== VHA-a1 – V-type proton ATPase subunit a1 in Arabidopsis thaliana [Q8RWZ7] ==

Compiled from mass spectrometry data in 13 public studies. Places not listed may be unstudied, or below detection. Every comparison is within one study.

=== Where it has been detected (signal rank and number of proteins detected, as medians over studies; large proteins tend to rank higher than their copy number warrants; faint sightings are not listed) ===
cultured cells  no. 1900 of 3500 (1 study)
cell suspension culture  no. 2300 of 4800 (1 study)
root  no. 2800 of 6600 (5 studies, 2500 to 3000)
seed  no. 4000 of 7800 (1 study)

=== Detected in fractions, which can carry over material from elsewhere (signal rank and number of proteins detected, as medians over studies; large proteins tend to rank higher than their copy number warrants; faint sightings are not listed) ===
cultured cells, clathrin-coated vesicles  no. 73 of 3400 (1 study)
seed, monosomes  no. 780 of 6300 (1 study)
root, plasma membrane  no. 730 of 4800 (1 study)
seed, polysomes  no. 1400 of 5300 (1 study)

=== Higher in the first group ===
Arabidopsis thaliana Col-0 plants | nitrogen starvation vs control with nitrogen | 1.8× (n=4)

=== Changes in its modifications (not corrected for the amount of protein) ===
K391 ubiquitination (K-ε-GG) (Q8RWZ7): 10-day-old Arabidopsis thaliana seedlings | dexamethasone (10 µM, 6 h, VND7 induction) vs mock, in VND7-VP16-GR line | quantified only in VND7 DEX (n=4)
K518 ubiquitination (K-ε-GG) (Q8RWZ7): 10-day-old Arabidopsis thaliana seedlings | dexamethasone (10 µM, 6 h, VND7 induction) vs mock, in VND7-VP16-GR line | quantified only in VND7 DEX (n=4)